Title: gid1 (GID complex subunit 1), Schizosaccharomyces pombe

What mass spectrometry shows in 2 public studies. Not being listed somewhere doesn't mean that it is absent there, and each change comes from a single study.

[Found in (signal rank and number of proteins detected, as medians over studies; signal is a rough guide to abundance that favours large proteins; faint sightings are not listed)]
* cultured cells: no. 1600 of 2300 (1 study)

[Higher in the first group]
* Schizosaccharomyces pombe whole-cell lysates; phosphate-free medium for 4 h vs before starvation: 1.3×
* Schizosaccharomyces pombe whole-cell lysates; phosphate-free medium for 8 h vs before starvation: 1.6×
* Schizosaccharomyces pombe whole-cell lysates; phosphate-free medium for 12 h vs before starvation: 1.6×
* Schizosaccharomyces pombe whole-cell lysates; phosphate-free medium for 24 h vs before starvation: 1.5×